# ARM repeat superfamily protein (At1g65220), Arabidopsis thaliana [AT1G65220]

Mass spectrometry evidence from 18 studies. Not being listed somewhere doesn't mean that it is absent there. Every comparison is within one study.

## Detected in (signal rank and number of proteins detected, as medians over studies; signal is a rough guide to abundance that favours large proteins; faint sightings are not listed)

  root [#1800 of 7100 (4 studies, 1100 to 3400)]
  seedling [#1800 of 4600 (6 studies, 1400 to 3800)]
  shoot [#2500 of 6100 (2 studies, 1900 to 3200)]
  whole plant [#3000 of 8500 (2 studies, 2100 to 3800)]
  seedling (Arabidopsis thaliana with Actinacidiphila cocklensis) [#1600 of 2400 (1 study)]
  seedling (Arabidopsis thaliana with Actinacidiphila bryophytorum) [#1600 of 2400 (1 study)]
  cell suspension culture [#2600 of 4800 (1 study)]
  mature pollen [#2300 of 3700 (1 study)]
  leaf [#2700 of 4300 (1 study)]
  seed [#4600 of 7800 (1 study)]

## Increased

  pNHP1 line vs wild type, in leaves of 28-day-old Arabidopsis thaliana plants: 2.7x (n=3)
  pNHP2 line vs wild type, in leaves of 28-day-old Arabidopsis thaliana plants: 2.2x (n=3)
  imbibed (48 h) vs after-ripened seeds, monosomal fraction, in seeds of Arabidopsis thaliana accession Col-0: 2.8x (n=3)
  imbibed (48 h) vs freshly harvested seeds, polysomal fraction, in seeds of Arabidopsis thaliana accession Col-0: 8.9x (n=3)
  carbon starvation vs control with carbon, in atg5 knockout, in Arabidopsis thaliana plants: 1.5x (n=4)

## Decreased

  Cvi-0 vs Col-0, imbibed seeds, monosomal fraction, in seeds of Arabidopsis thaliana accession Cvi-0 vs seeds of Arabidopsis thaliana accession Col-0: 2.5x (n=3)
  Cvi-0 vs Col-0, imbibed seeds, polysomal fraction, in seeds of Arabidopsis thaliana accession Cvi-0 vs seeds of Arabidopsis thaliana accession Col-0: 4.2x (n=3)

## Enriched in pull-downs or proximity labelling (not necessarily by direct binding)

  YFP-RH3 pull-down vs untransformed control, Pst DC3000 hrcC- inoculated, in anti-GFP pull-downs from leaves of adult Arabidopsis thaliana plants inoculated with Pseudomonas syringae pv. tomato DC3000 hrcC-: quantified only in RH3 hrcC- (n=3)
  YFP-RH3 pull-down vs untransformed control, Pst DC3000 (HopZ1a) inoculated, in anti-GFP pull-downs from leaves of adult Arabidopsis thaliana plants inoculated with Pseudomonas syringae pv. tomato DC3000 (HopZ1a): quantified only in RH3 HopZ1a (n=3)